Protein HP-20 homolog (Q2KIT0), Bos taurus

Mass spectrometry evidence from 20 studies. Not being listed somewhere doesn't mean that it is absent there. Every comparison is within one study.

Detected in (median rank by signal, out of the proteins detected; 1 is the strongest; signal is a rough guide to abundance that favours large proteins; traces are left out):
- blood plasma | rank 40 of 220 (2 studies, 33 to 46)
- foodcrust | rank 41 of 230 (1 study)
- vitreous humor | rank 96 of 1200 (1 study)
- blood serum | rank 56 of 400 (1 study)
- kefir (microbial community with Bos taurus) | rank 96 of 390 (1 study)
- liver | rank 190 of 720 (1 study)
- milk | rank 150 of 410 (2 studies, 100 to 200)
- corpus luteum | rank 310 of 1700 (1 study)
- cottage cheese (microbial community with Bos taurus) | rank 200 of 700 (1 study)
- yogurt (microbial community with Bos taurus) | rank 200 of 580 (1 study)
- rumen wall | rank 200 of 560 (1 study)
- submandibular gland | rank 500 of 3100 (1 study)
- milk (Bos mutus with Bos taurus) | rank 200 of 410 (1 study)
- sour cream (microbial community with Bos taurus) | rank 200 of 400 (1 study)
- anterior pituitary | rank 740 of 3800 (1 study)
- Brie cheese (microbial community with Bos taurus) | rank 460 of 1400 (1 study)
- kidney | rank 1000 of 5200 (1 study)
- skeletal muscle | rank 510 of 940 (1 study)
- testis | rank 2000 of 4400 (1 study)
- arcuate nucleus | rank 2200 of 4300 (1 study)
- rumen epithelium | rank 2000 of 3000 (1 study)

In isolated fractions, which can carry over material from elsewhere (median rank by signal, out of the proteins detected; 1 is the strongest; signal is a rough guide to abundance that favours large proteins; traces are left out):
- infant formula, extracellular vesicles | rank 120 of 480 (1 study)
- fetal bovine serum, small extracellular vesicles | rank 200 of 800 (1 study)
- uterine fluid, extracellular vesicles | rank 570 of 2100 (1 study)

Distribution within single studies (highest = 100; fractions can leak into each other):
- ovarian medulla decellularized extracellular matrix 100, ovarian cortex decellularized extracellular matrix 86, oviduct decellularized extracellular matrix 54, endometrium decellularized extracellular matrix 41

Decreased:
- small extracellular vesicles isolated by ultracentrifugation from foetal bovine serum; heat inactivation after EV depletion vs no heat inactivation: 3× (n=3)
- small extracellular vesicles isolated by ultracentrifugation from foetal bovine serum; heat inactivation after EV depletion vs heat inactivation before EV depletion: 4.6× (n=3)
- longissimus dorsi muscle of Holstein Friesian bulls; restricted feeding vs ad libitum feeding, both for 125 days: 1.8× (n=9)